## BCL2 associated transcription factor 1 (BCLAF1) in Chlorocebus sabaeus [A0A0D9RWB7]

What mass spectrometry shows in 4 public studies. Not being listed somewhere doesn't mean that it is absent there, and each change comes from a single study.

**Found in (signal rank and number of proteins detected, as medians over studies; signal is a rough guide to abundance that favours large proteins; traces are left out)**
- Vero E6 cells (Chlorocebus sabaeus with Severe acute respiratory syndrome coronavirus 2) | #580 of 4400 (3 studies, 540 to 920)
- Vero E6 cells | #680 of 5100 (2 studies, 610 to 760)
- COS-7 cells | #1000 of 7900 (1 study)